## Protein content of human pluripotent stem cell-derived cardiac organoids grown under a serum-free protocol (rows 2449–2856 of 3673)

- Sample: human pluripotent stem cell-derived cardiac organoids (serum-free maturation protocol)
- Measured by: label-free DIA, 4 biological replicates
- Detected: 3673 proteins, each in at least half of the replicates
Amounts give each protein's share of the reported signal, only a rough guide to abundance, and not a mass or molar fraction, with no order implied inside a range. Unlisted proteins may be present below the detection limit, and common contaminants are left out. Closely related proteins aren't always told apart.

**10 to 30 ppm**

| symbol | accession | description |
| --- | --- | --- |
| ABCB7 | O75027 | Iron-sulfur clusters transporter ABCB7, mitochondrial |
| ABI2 | Q9NYB9 | Abl interactor 2 |
| ACAD10 | Q6JQN1 | Acyl-CoA dehydrogenase family member 10 |
| ACAT2 | Q9BWD1 | Acetyl-CoA acetyltransferase, cytosolic |
| ACOT7 | O00154 | Cytosolic acyl coenzyme A thioester hydrolase |
| ACOX2 | Q99424 | Peroxisomal acyl-coenzyme A oxidase 2 |
| ADAMTSL1 | Q8N6G6 | ADAMTS-like protein 1 |
| ADI1 | Q9BV57 | Acireductone dioxygenase |
| ADNP | Q9H2P0 | Activity-dependent neuroprotector homeobox protein |
| ADRM1 | Q16186 | Proteasomal ubiquitin receptor ADRM1 |
| AFG2A | Q8NB90 | ATPase family gene 2 protein homolog A |
| AGPAT5 | Q9NUQ2 | 1-acyl-sn-glycerol-3-phosphate acyltransferase epsilon |
| AKAP12 | Q02952 | A-kinase anchor protein 12 |
| AKAP13 | Q12802 | A-kinase anchor protein 13 |
| ALDOB | P05062 | Fructose-bisphosphate aldolase B |
| ALG5 | Q9Y673 | Dolichyl-phosphate beta-glucosyltransferase |
| AP1M1 | Q9BXS5 | AP-1 complex subunit mu-1 |
| AP3D1 | O14617 | AP-3 complex subunit delta-1 |
| AP3M1 | Q9Y2T2 | AP-3 complex subunit mu-1 |
| AQR | O60306 | RNA helicase aquarius |
| ARF6 | P62330 | ADP-ribosylation factor 6 |
| ARID1A | O14497 | AT-rich interactive domain-containing protein 1A |
| ASMTL | O95671 | Probable bifunctional dTTP/UTP pyrophosphatase/methyltransferase protein |
| ASS1 | P00966 | Argininosuccinate synthase |
| ATE1 | O95260 | Arginyl-tRNA--protein transferase 1 |
| ATG4B | Q9Y4P1 | Cysteine protease ATG4B |
| ATG7 | O95352 | Ubiquitin-like modifier-activating enzyme ATG7 |
| ATL2 | Q8NHH9 | Atlastin-2 |
| BABAM2 | Q9NXR7 | BRISC and BRCA1-A complex member 2 |
| BCAP29 | Q9UHQ4 | B-cell receptor-associated protein 29 |
| BCL2L1 | Q07817 | Bcl-2-like protein 1 |
| BPNT1 | O95861 | 3'(2'),5'-bisphosphate nucleotidase 1 |
| BPNT2 | Q9NX62 | Golgi-resident adenosine 3',5'-bisphosphate 3'-phosphatase |
| BRIX1 | Q8TDN6 | Ribosome biogenesis protein BRX1 homolog |
| BUD31 | P41223 | Protein BUD31 homolog |
| BYSL | Q13895 | Bystin |
| C11orf54 | Q9H0W9 | Ester hydrolase C11orf54 |
| C11orf68 | Q9H3H3 | UPF0696 protein C11orf68 |
| C1orf198 | Q9H425 | Uncharacterized protein C1orf198 |
| CACNA2D1 | P54289 | Voltage-dependent calcium channel subunit alpha-2/delta-1 |
| CAMK2A | Q9UQM7 | Calcium/calmodulin-dependent protein kinase type II subunit alpha |
| CAMK2G | Q13555 | Calcium/calmodulin-dependent protein kinase type II subunit gamma |
| CAND2 | O75155 | Cullin-associated NEDD8-dissociated protein 2 |
| CASK | O14936 | Peripheral plasma membrane protein CASK |
| CBR1 | P16152 | Carbonyl reductase [NADPH] 1 |
| CBS | P35520 | Cystathionine beta-synthase |
| CCDC93 | Q567U6 | Coiled-coil domain-containing protein 93 |
| CCS | O14618 | Copper chaperone for superoxide dismutase |
| CD109 | Q6YHK3 | CD109 antigen |
| CDK1 | P06493 | Cyclin-dependent kinase 1 |
| CDK11B/CDK11A | P21127 | Cyclin-dependent kinase 11B |
| CDK6 | Q00534 | Cyclin-dependent kinase 6 |
| CDKN2AIP | Q9NXV6 | CDKN2A-interacting protein |
| CFAP20 | Q9Y6A4 | Cilia- and flagella-associated protein 20 |
| CGGBP1 | Q9UFW8 | CGG triplet repeat-binding protein 1 |
| CHCHD2 | Q9Y6H1 | Coiled-coil-helix-coiled-coil-helix domain-containing protein 2 |
| CHERP | Q8IWX8 | Calcium homeostasis endoplasmic reticulum protein |
| CHMP5 | Q9NZZ3 | Charged multivesicular body protein 5 |
| CHORDC1 | Q9UHD1 | Cysteine and histidine-rich domain-containing protein 1 |
| CHPF | Q8IZ52 | Chondroitin sulfate synthase 2 |
| CHTOP | Q9Y3Y2 | Chromatin target of PRMT1 protein |
| CIAPIN1 | Q6FI81 | Anamorsin |
| CLASP1 | Q7Z460 | CLIP-associating protein 1 |
| CLPB | Q9H078 | Mitochondrial disaggregase |
| CLUH | O75153 | Clustered mitochondria protein homolog |
| CNOT10 | Q9H9A5 | CCR4-NOT transcription complex subunit 10 |
| CNOT9 | Q92600 | CCR4-NOT transcription complex subunit 9 |
| CNPY3 | Q9BT09 | Protein canopy homolog 3 |
| COG3 | Q96JB2 | Conserved oligomeric Golgi complex subunit 3 |
| COG5 | Q9UP83 | Conserved oligomeric Golgi complex subunit 5 |
| COMMD3 | Q9UBI1 | COMM domain-containing protein 3 |
| COPE | O14579 | Coatomer subunit epsilon |
| COPG2 | Q9UBF2 | Coatomer subunit gamma-2 |
| CPD | O75976 | Carboxypeptidase D |
| CRBN | Q96SW2 | Protein cereblon |
| CRMP1 | Q14194 | Dihydropyrimidinase-related protein 1 |
| CSPG4 | Q6UVK1 | Chondroitin sulfate proteoglycan 4 |
| CSRP2 | Q16527 | Cysteine and glycine-rich protein 2 |
| CUL1 | Q13616 | Cullin-1 |
| CUL2 | Q13617 | Cullin-2 |
| CUL4A | Q13619 | Cullin-4A |
| CYP2J2 | P51589 | Cytochrome P450 2J2 |
| D2HGDH | Q8N465 | D-2-hydroxyglutarate dehydrogenase, mitochondrial |
| DAAM1 | Q9Y4D1 | Disheveled-associated activator of morphogenesis 1 |
| DCUN1D1 | Q96GG9 | DCN1-like protein 1 |
| DDX24 | Q9GZR7 | ATP-dependent RNA helicase DDX24 |
| DDX27 | Q96GQ7 | Probable ATP-dependent RNA helicase DDX27 |
| DDX39A | O00148 | ATP-dependent RNA helicase DDX39A |
| DDX47 | Q9H0S4 | Probable ATP-dependent RNA helicase DDX47 |
| DEGS1 | O15121 | Sphingolipid delta(4)-desaturase DES1 |
| DENR | O43583 | Density-regulated protein |
| DHRS1 | Q96LJ7 | Dehydrogenase/reductase SDR family member 1 |
| DHX36 | Q9H2U1 | ATP-dependent DNA/RNA helicase DHX36 |
| DLG1 | Q12959 | Disks large homolog 1 |
| DNAJC7 | Q99615 | DnaJ homolog subfamily C member 7 |
| DNAJC8 | O75937 | DnaJ homolog subfamily C member 8 |
| DNPEP | Q9ULA0 | Aspartyl aminopeptidase |
| DPF2 | Q92785 | Zinc finger protein ubi-d4 |
| DPP3 | Q9NY33 | Dipeptidyl peptidase 3 |
| DRG1 | Q9Y295 | Developmentally-regulated GTP-binding protein 1 |
| DRG2 | P55039 | Developmentally-regulated GTP-binding protein 2 |
| DSC2 | Q02487 | Desmocollin-2 |
| EARS2 | Q5JPH6 | Nondiscriminating glutamyl-tRNA synthetase EARS2, mitochondrial |
| EBNA1BP2 | Q99848 | Probable rRNA-processing protein EBP2 |
| EEFSEC | P57772 | Selenocysteine-specific elongation factor |
| EFL1 | Q7Z2Z2 | Elongation factor-like GTPase 1 |
| EGFL7 | Q9UHF1 | Epidermal growth factor-like protein 7 |
| EHD3 | Q9NZN3 | EH domain-containing protein 3 |
| EHHADH | Q08426 | Peroxisomal bifunctional enzyme |
| EIF2AK2 | P19525 | Interferon-induced, double-stranded RNA-activated protein kinase |
| EIF2B4 | Q9UI10 | Translation initiation factor eIF2B subunit delta |
| EIF2B5 | Q13144 | Translation initiation factor eIF2B subunit epsilon |
| ELP3 | Q9H9T3 | Elongator complex protein 3 |
| EMC3 | Q9P0I2 | ER membrane protein complex subunit 3 |
| EMC7 | Q9NPA0 | Endoplasmic reticulum membrane protein complex subunit 7 |
| EPCAM | P16422 | Epithelial cell adhesion molecule |
| EXOC1 | Q9NV70 | Exocyst complex component 1 |
| EXOC5 | O00471 | Exocyst complex component 5 |
| EXOC7 | Q9UPT5 | Exocyst complex component 7 |
| EXOSC6 | Q5RKV6 | Exosome complex component MTR3 |
| FAM98A | Q8NCA5 | Protein FAM98A |
| FBLIM1 | Q8WUP2 | Filamin-binding LIM protein 1 |
| FGF2 | P09038 | Fibroblast growth factor 2 |
| FN3K | Q9H479 | Fructosamine-3-kinase |
| FOXRED1 | Q96CU9 | FAD-dependent oxidoreductase domain-containing protein 1 |
| FRG1 | Q14331 | Protein FRG1 |
| FYTTD1 | Q96QD9 | UAP56-interacting factor |
| GAB1 | Q13480 | GRB2-associated-binding protein 1 |
| GALM | Q96C23 | Galactose mutarotase |
| GALNT2 | Q10471 | Polypeptide N-acetylgalactosaminyltransferase 2 |
| GAMT | Q14353 | Guanidinoacetate N-methyltransferase |
| GATA6 | Q92908 | Transcription factor GATA-6 |
| GBF1 | Q92538 | Golgi-specific brefeldin A-resistance guanine nucleotide exchange factor 1 |
| GCA | P28676 | Grancalcin |
| GGA2 | Q9UJY4 | ADP-ribosylation factor-binding protein GGA2 |
| GGCT | O75223 | Gamma-glutamylcyclotransferase |
| GNA13 | Q14344 | Guanine nucleotide-binding protein subunit alpha-13 |
| GNL1 | P36915 | Guanine nucleotide-binding protein-like 1 |
| GNL3 | Q9BVP2 | Guanine nucleotide-binding protein-like 3 |
| GPC3 | P51654 | Glypican-3 |
| GPC6 | Q9Y625 | Glypican-6 |
| GPR89A/GPR89B | B7ZAQ6 | Golgi pH regulator A |
| GPT2 | Q8TD30 | Alanine aminotransferase 2 |
| GSTZ1 | O43708 | Maleylacetoacetate isomerase |
| GUSB | P08236 | Beta-glucuronidase |
| HCN4 | Q9Y3Q4 | Potassium/sodium hyperpolarization-activated cyclic nucleotide-gated channel 4 |
| HDAC1 | Q13547 | Histone deacetylase 1 |
| HDGFL3 | Q9Y3E1 | Hepatoma-derived growth factor-related protein 3 |
| HEATR1 | Q9H583 | HEAT repeat-containing protein 1 |
| HEBP1 | Q9NRV9 | Heme-binding protein 1 |
| HECTD1 | Q9ULT8 | E3 ubiquitin-protein ligase HECTD1 |
| HIP1 | O00291 | Huntingtin-interacting protein 1 |
| HOMER1 | Q86YM7 | Homer protein homolog 1 |
| HS2ST1 | Q7LGA3 | Heparan sulfate 2-O-sulfotransferase 1 |
| HSPBP1 | Q9NZL4 | Hsp70-binding protein 1 |
| IDE | P14735 | Insulin-degrading enzyme |
| IFT27 | Q9BW83 | Intraflagellar transport protein 27 homolog |
| IGBP1 | P78318 | Immunoglobulin-binding protein 1 |
| IGF1R | P08069 | Insulin-like growth factor 1 receptor |
| IGFBP7 | Q16270 | Insulin-like growth factor-binding protein 7 |
| ILKAP | Q9H0C8 | Integrin-linked kinase-associated serine/threonine phosphatase 2C |
| INPP4B | O15327 | Inositol polyphosphate 4-phosphatase type II |
| IPO9 | Q96P70 | Importin-9 |
| IQGAP1 | P46940 | Ras GTPase-activating-like protein IQGAP1 |
| IRF2BP1 | Q8IU81 | Interferon regulatory factor 2-binding protein 1 |
| IST1 | P53990 | IST1 homolog |
| ITFG1 | Q8TB96 | T-cell immunomodulatory protein |
| ITGA6 | P23229 | Integrin alpha-6 |
| ITGB1BP2 | Q9UKP3 | Integrin beta-1-binding protein 2 |
| JMJD6 | Q6NYC1 | Bifunctional arginine demethylase and lysyl-hydroxylase JMJD6 |
| KHDRBS3 | O75525 | KH domain-containing, RNA-binding, signal transduction-associated protein 3 |
| KIF13A | Q9H1H9 | Kinesin-like protein KIF13A |
| KLHL41 | O60662 | Kelch-like protein 41 |
| KPNA4 | O00629 | Importin subunit alpha-3 |
| LACTB | P83111 | Serine beta-lactamase-like protein LACTB, mitochondrial |
| LAMTOR2 | Q9Y2Q5 | Ragulator complex protein LAMTOR2 |
| LIN7A | O14910 | Protein lin-7 homolog A |
| LIPT2 | A6NK58 | Octanoyl-[acyl-carrier-protein]:protein N-octanoyltransferase LIPT2, mitochondrial |
| LPCAT4 | Q643R3 | Lysophospholipid acyltransferase LPCAT4 |
| LRBA | P50851 | Lipopolysaccharide-responsive and beige-like anchor protein |
| LRRC40 | Q9H9A6 | Leucine-rich repeat-containing protein 40 |
| LRRC57 | Q8N9N7 | Leucine-rich repeat-containing protein 57 |
| LRRC8A | Q8IWT6 | Volume-regulated anion channel subunit LRRC8A |
| LSM8 | O95777 | U6 snRNA-associated Sm-like protein LSm8 |
| LYAR | Q9NX58 | Cell growth-regulating nucleolar protein |
| LYN | P07948 | Tyrosine-protein kinase Lyn |
| MAGI1 | Q96QZ7 | Membrane-associated guanylate kinase, WW and PDZ domain-containing protein 1 |
| MAN2B1 | O00754 | Lysosomal alpha-mannosidase |
| MAP1A | P78559 | Microtubule-associated protein 1A |
| MAP4K4 | O95819 | Mitogen-activated protein kinase kinase kinase kinase 4 |
| MAPK9 | P45984 | Mitogen-activated protein kinase 9 |
| MAPRE2 | Q15555 | Microtubule-associated protein RP/EB family member 2 |
| MARK2 | Q7KZI7 | Serine/threonine-protein kinase MARK2 |
| MCAT | Q8IVS2 | Malonyl-CoA-acyl carrier protein transacylase, mitochondrial |
| MCU | Q8NE86 | Calcium uniporter protein, mitochondrial |
| MEF2D | Q14814 | Myocyte-specific enhancer factor 2D |
| MEIS2 | O14770 | Homeobox protein Meis2 |
| MFF | Q9GZY8 | Mitochondrial fission factor |
| MIA3 | Q5JRA6 | Transport and Golgi organization protein 1 homolog |
| MIPEP | Q99797 | Mitochondrial intermediate peptidase |
| MMP23B | O75900 | Matrix metalloproteinase-23 |
| MPC1 | Q9Y5U8 | Mitochondrial pyruvate carrier 1 |
| MPI | P34949 | Mannose-6-phosphate isomerase |
| MRPL27 | Q9P0M9 | Large ribosomal subunit protein bL27m |
| MRPL3 | P09001 | Large ribosomal subunit protein uL3m |
| MRPS21 | P82921 | Small ribosomal subunit protein bS21m |
| MRRF | Q96E11 | Ribosome-recycling factor, mitochondrial |
| MRTO4 | Q9UKD2 | mRNA turnover protein 4 homolog |
| MTARC2 | Q969Z3 | Mitochondrial amidoxime reducing component 2 |
| MTIF3 | Q9H2K0 | Translation initiation factor IF-3, mitochondrial |
| MTPAP | Q9NVV4 | Poly(A) RNA polymerase, mitochondrial |
| MTRES1 | Q9P0P8 | Mitochondrial transcription rescue factor 1 |
| MVD | P53602 | Diphosphomevalonate decarboxylase |
| MYOF | Q9NZM1 | Myoferlin |
| NAA10 | P41227 | N-alpha-acetyltransferase 10 |
| NAPG | Q99747 | Gamma-soluble NSF attachment protein |
| NDUFAF7 | Q7L592 | Protein arginine methyltransferase NDUFAF7, mitochondrial |
| NECTIN2 | Q92692 | Nectin-2 |
| NFIC | P08651 | Nuclear factor 1 C-type |
| NGFR | P08138 | Tumor necrosis factor receptor superfamily member 16 |
| NGLY1 | Q96IV0 | Peptide-N(4)-(N-acetyl-beta-glucosaminyl)asparagine amidase |
| NIBAN2 | Q96TA1 | Protein Niban 2 |
| NLRX1 | Q86UT6 | NLR family member X1 |
| NOC2L | Q9Y3T9 | Nucleolar complex protein 2 homolog |
| NOL9 | Q5SY16 | Polynucleotide 5'-hydroxyl-kinase NOL9 |
| NTMT1 | Q9BV86 | N-terminal Xaa-Pro-Lys N-methyltransferase 1 |
| NUDCD2 | Q8WVJ2 | NudC domain-containing protein 2 |
| NUDT16L1 | Q9BRJ7 | Tudor-interacting repair regulator protein |
| NUMB | P49757 | Protein numb homolog |
| NUP107 | P57740 | Nuclear pore complex protein Nup107 |
| NUP160 | Q12769 | Nuclear pore complex protein Nup160 |
| NUP35 | Q8NFH5 | Nucleoporin NUP35 |
| NUP58 | Q9BVL2 | Nucleoporin p58/p45 |
| NUP85 | Q9BW27 | Nuclear pore complex protein Nup85 |
| NUP88 | Q99567 | Nuclear pore complex protein Nup88 |
| OSBP | P22059 | Oxysterol-binding protein 1 |
| OSBPL9 | Q96SU4 | Oxysterol-binding protein-related protein 9 |
| OXSM | Q9NWU1 | 3-oxoacyl-[acyl-carrier-protein] synthase, mitochondrial |
| P3H4 | Q92791 | Endoplasmic reticulum protein SC65 |
| PAF1 | Q8N7H5 | RNA polymerase II-associated factor 1 homolog |
| PARS2 | Q7L3T8 | Probable proline--tRNA ligase, mitochondrial |
| PAXX | Q9BUH6 | Protein PAXX |
| PBDC1 | Q9BVG4 | Protein PBDC1 |
| PCBP4 | P57723 | Poly(rC)-binding protein 4 |
| PDAP1 | Q13442 | 28 kDa heat- and acid-stable phosphoprotein |
| PDE12 | Q6L8Q7 | 2',5'-phosphodiesterase 12 |
| PDS5A | Q29RF7 | Sister chromatid cohesion protein PDS5 homolog A |
| PDS5B | Q9NTI5 | Sister chromatid cohesion protein PDS5 homolog B |
| PDXP | Q96GD0 | Chronophin |
| PDZD11 | Q5EBL8 | PDZ domain-containing protein 11 |
| PEX11B | O96011 | Peroxisomal membrane protein 11B |
| PEX14 | O75381 | Peroxisomal membrane protein PEX14 |
| PFDN4 | Q9NQP4 | Prefoldin subunit 4 |
| PHF5A | Q7RTV0 | PHD finger-like domain-containing protein 5A |
| PICALM | Q13492 | Phosphatidylinositol-binding clathrin assembly protein |
| PIGS | Q96S52 | GPI-anchor transamidase component PIGS |
| PIP4K2B | P78356 | Phosphatidylinositol 5-phosphate 4-kinase type-2 beta |
| PIP4K2C | Q8TBX8 | Phosphatidylinositol 5-phosphate 4-kinase type-2 gamma |
| PIP5K1C | O60331 | Phosphatidylinositol 4-phosphate 5-kinase type-1 gamma |
| PITPNA | Q00169 | Phosphatidylinositol transfer protein alpha isoform |
| PKN2 | Q16513 | Serine/threonine-protein kinase N2 |
| PLBD2 | Q8NHP8 | Putative phospholipase B-like 2 |
| PLCXD3 | Q63HM9 | PI-PLC X domain-containing protein 3 |
| PLEKHA6 | Q9Y2H5 | Pleckstrin homology domain-containing family A member 6 |
| PLIN2 | Q99541 | Perilipin-2 |
| PMM2 | O15305 | Phosphomannomutase 2 |
| POFUT2 | Q9Y2G5 | GDP-fucose protein O-fucosyltransferase 2 |
| PPID | Q08752 | Peptidyl-prolyl cis-trans isomerase D |
| PPM1A | P35813 | Protein phosphatase 1A |
| PPP1CC | P36873 | Serine/threonine-protein phosphatase PP1-gamma catalytic subunit |
| PPP1R12C | Q9BZL4 | Protein phosphatase 1 regulatory subunit 12C |
| PPP2R5A | Q15172 | Serine/threonine-protein phosphatase 2A 56 kDa regulatory subunit alpha isoform |
| PPP3CA | Q08209 | Protein phosphatase 3 catalytic subunit alpha |
| PPP6R3 | Q5H9R7 | Serine/threonine-protein phosphatase 6 regulatory subunit 3 |
| PRKACB | P22694 | cAMP-dependent protein kinase catalytic subunit beta |
| PRPSAP1 | Q14558 | Phosphoribosyl pyrophosphate synthase-associated protein 1 |
| PTGIS | Q16647 | Prostacyclin synthase |
| PYCR2 | Q96C36 | Pyrroline-5-carboxylate reductase 2 |
| PYM1 | Q9BRP8 | Partner of Y14 and mago |
| RAB24 | Q969Q5 | Ras-related protein Rab-24 |
| RAB3GAP2 | Q9H2M9 | Rab3 GTPase-activating protein non-catalytic subunit |
| RAB4A | P20338 | Ras-related protein Rab-4A |
| RABL3 | Q5HYI8 | Rab-like protein 3 |
| RAE1 | P78406 | mRNA export factor RAE1 |
| RAI14 | Q9P0K7 | Ankycorbin |
| RANBP3 | Q9H6Z4 | Ran-binding protein 3 |
| RAP1GDS1 | P52306 | Rap1 GTPase-GDP dissociation stimulator 1 |
| RBM15 | Q96T37 | RNA-binding protein 15 |
| RBM5 | P52756 | RNA-binding protein 5 |
| RCL1 | Q9Y2P8 | RNA 3'-terminal phosphate cyclase-like protein |
| RCSD1 | Q6JBY9 | CapZ-interacting protein |
| REEP3 | Q6NUK4 | Receptor expression-enhancing protein 3 |
| REXO2 | Q9Y3B8 | Oligoribonuclease, mitochondrial |
| RFC5 | P40937 | Replication factor C subunit 5 |
| RIC8A | Q9NPQ8 | Chaperone Ric-8A |
| RIOX1 | Q9H6W3 | Ribosomal oxygenase 1 |
| RMDN3 | Q96TC7 | Regulator of microtubule dynamics protein 3 |
| RNF2 | Q99496 | E3 ubiquitin-protein ligase RING2 |
| ROCK2 | O75116 | Rho-associated protein kinase 2 |
| RPS6KA3 | P51812 | Ribosomal protein S6 kinase alpha-3 |
| RPTOR | Q8N122 | Regulatory-associated protein of mTOR |
| RRAGC/RRAGD | Q9HB90 | Ras-related GTP-binding protein C |
| RRM1 | P23921 | Ribonucleoside-diphosphate reductase large subunit |
| RRP12 | Q5JTH9 | RRP12-like protein |
| RTN2 | O75298 | Reticulon-2 |
| RTN4IP1 | Q8WWV3 | NAD(P)H oxidoreductase RTN4IP1, mitochondrial |
| SAE1 | Q9UBE0 | SUMO-activating enzyme subunit 1 |
| SAMHD1 | Q9Y3Z3 | Deoxynucleoside triphosphate triphosphohydrolase SAMHD1 |
| SAR1B | Q9Y6B6 | Small COPII coat GTPase SAR1B |
| SBF1 | O95248 | Myotubularin-related protein 5 |
| SCAMP2 | O15127 | Secretory carrier-associated membrane protein 2 |
| SCFD2 | Q8WU76 | Sec1 family domain-containing protein 2 |
| SCO2 | O43819 | Protein SCO2 homolog, mitochondrial |
| SDR39U1 | Q9NRG7 | Epimerase family protein SDR39U1 |
| SEL1L | Q9UBV2 | Protein sel-1 homolog 1 |
| SENP3 | Q9H4L4 | Sentrin-specific protease 3 |
| SEPHS1 | P49903 | Selenide, water dikinase 1 |
| SERPINE2 | P07093 | Glia-derived nexin |
| SH3GLB2 | Q9NR46 | Endophilin-B2 |
| SH3PXD2B | A1X283 | SH3 and PX domain-containing protein 2B |
| SKIC3 | Q6PGP7 | Superkiller complex protein 3 |
| SLC16A3 | O15427 | Monocarboxylate transporter 4 |
| SLIT2 | O94813 | Slit homolog 2 protein |
| SLTM | Q9NWH9 | SAFB-like transcription modulator |
| SMPD1 | P17405 | Sphingomyelin phosphodiesterase |
| SMU1 | Q2TAY7 | WD40 repeat-containing protein SMU1 |
| SNTB2 | Q13425 | Beta-2-syntrophin |
| SNX5 | Q9Y5X3 | Sorting nexin-5 |
| SON | P18583 | Protein SON |
| SPAG9 | O60271 | C-Jun-amino-terminal kinase-interacting protein 4 |
| SPARC | P09486 | SPARC |
| SPIN1 | Q9Y657 | Spindlin-1 |
| SQSTM1 | Q13501 | Sequestosome-1 |
| SREK1 | Q8WXA9 | Splicing regulatory glutamine/lysine-rich protein 1 |
| SRP19 | P09132 | Signal recognition particle 19 kDa protein |
| SRR | Q9GZT4 | Serine racemase |
| SSU72 | Q9NP77 | RNA polymerase II subunit A C-terminal domain phosphatase SSU72 |
| STBD1 | O95210 | Starch-binding domain-containing protein 1 |
| STK38 | Q15208 | Serine/threonine-protein kinase 38 |
| STRIP2 | Q9ULQ0 | Striatin-interacting protein 2 |
| STRN4 | Q9NRL3 | Striatin-4 |
| STUB1 | Q9UNE7 | E3 ubiquitin-protein ligase CHIP |
| STX16 | O14662 | Syntaxin-16 |
| STYXL2 | Q5VZP5 | Serine/threonine/tyrosine-interacting-like protein 2 |
| SUGCT | Q9HAC7 | Succinyl-CoA:glutarate CoA-transferase |
| SUGT1 | Q9Y2Z0 | Protein SGT1 homolog |
| SUPT5H | O00267 | Transcription elongation factor SPT5 |
| SYMPK | Q92797 | Symplekin |
| SYNPO | Q8N3V7 | Synaptopodin |
| TAB1 | Q15750 | TGF-beta-activated kinase 1 and MAP3K7-binding protein 1 |
| TAF15 | Q92804 | TATA-binding protein-associated factor 2N |
| TBL1XR1 | Q9BZK7 | F-box-like/WD repeat-containing protein TBL1XR1 |
| TCEA1 | P23193 | Transcription elongation factor A protein 1 |
| TES | Q9UGI8 | Testin |
| TFPI2 | P48307 | Tissue factor pathway inhibitor 2 |
| THOC1 | Q96FV9 | THO complex subunit 1 |
| THOC3 | Q96J01 | THO complex subunit 3 |
| TMED4 | Q7Z7H5 | Transmembrane emp24 domain-containing protein 4 |
| TMEM126B | Q8IUX1 | Complex I assembly factor TMEM126B, mitochondrial |
| TMEM160 | Q9NX00 | Transmembrane protein 160 |
| TMEM167A | Q8TBQ9 | Protein kish-A |
| TMEM30A | Q9NV96 | Cell cycle control protein 50A |
| TMLHE | Q9NVH6 | Trimethyllysine dioxygenase, mitochondrial |
| TNPO2 | O14787 | Transportin-2 |
| TNPO3 | Q9Y5L0 | Transportin-3 |
| TRAPPC3 | O43617 | Trafficking protein particle complex subunit 3 |
| TRIM54 | Q9BYV2 | Tripartite motif-containing protein 54 |
| TRIM63 | Q969Q1 | E3 ubiquitin-protein ligase TRIM63 |
| TRIP12 | Q14669 | E3 ubiquitin-protein ligase TRIP12 |
| TRNT1 | Q96Q11 | CCA tRNA nucleotidyltransferase 1, mitochondrial |
| TSC22D2 | O75157 | TSC22 domain family protein 2 |
| TSN | Q15631 | Translin |
| TTC1 | Q99614 | Tetratricopeptide repeat protein 1 |
| TUBG1 | P23258 | Tubulin gamma-1 chain |
| TXLNB | Q8N3L3 | Beta-taxilin |
| UACA | Q9BZF9 | Uveal autoantigen with coiled-coil domains and ankyrin repeats |
| UAP1L1 | Q3KQV9 | UDP-N-acetylhexosamine pyrophosphorylase-like protein 1 |
| UBE2E1 | P51965 | Ubiquitin-conjugating enzyme E2 E1 |
| UBE2L3 | P68036 | Ubiquitin-conjugating enzyme E2 L3 |
| UBE4A | Q14139 | Ubiquitin conjugation factor E4 A |
| UBE4B | O95155 | Ubiquitin conjugation factor E4 B |
| UBFD1 | O14562 | Ubiquitin domain-containing protein UBFD1 |
| UCHL3 | P15374 | Ubiquitin carboxyl-terminal hydrolase isozyme L3 |
| UGGT2 | Q9NYU1 | UDP-glucose:glycoprotein glucosyltransferase 2 |
| USP47 | Q96K76 | Ubiquitin carboxyl-terminal hydrolase 47 |
| USP48 | Q86UV5 | Ubiquitin carboxyl-terminal hydrolase 48 |
| VAC14 | Q08AM6 | Protein VAC14 homolog |
| VCAM1 | P19320 | Vascular cell adhesion protein 1 |
| VMA21 | Q3ZAQ7 | Vacuolar ATPase assembly integral membrane protein VMA21 |
| VPS13C | Q709C8 | Intermembrane lipid transfer protein VPS13C |
| VPS25 | Q9BRG1 | Vacuolar protein-sorting-associated protein 25 |
| VPS45 | Q9NRW7 | Vacuolar protein sorting-associated protein 45 |
| VWA5A | O00534 | von Willebrand factor A domain-containing protein 5A |
| WDR82 | Q6UXN9 | WD repeat-containing protein 82 |
| WFS1 | O76024 | Wolframin |
| WNK1 | Q9H4A3 | Serine/threonine-protein kinase WNK1 |
| XAB2 | Q9HCS7 | Pre-mRNA-splicing factor SYF1 |
| XPO5 | Q9HAV4 | Exportin-5 |
| XXYLT1 | Q8NBI6 | Xyloside xylosyltransferase 1 |
| YKT6 | O15498 | Synaptobrevin homolog YKT6 |
| YME1L1 | Q96TA2 | ATP-dependent zinc metalloprotease YME1L1 |
| YTHDF2 | Q9Y5A9 | YTH domain-containing family protein 2 |
| ZC3H11A | O75152 | Zinc finger CCCH domain-containing protein 11A |
| ZC3HAV1 | Q7Z2W4 | Zinc finger CCCH-type antiviral protein 1 |
| ZCCHC3 | Q9NUD5 | Zinc finger CCHC domain-containing protein 3 |
| ZMYM2 | Q9UBW7 | Zinc finger MYM-type protein 2 |
| ZNG1B/ZNG1A | Q8IUF1 | Zinc-regulated GTPase metalloprotein activator 1B |
| ZW10 | O43264 | Centromere/kinetochore protein zw10 homolog |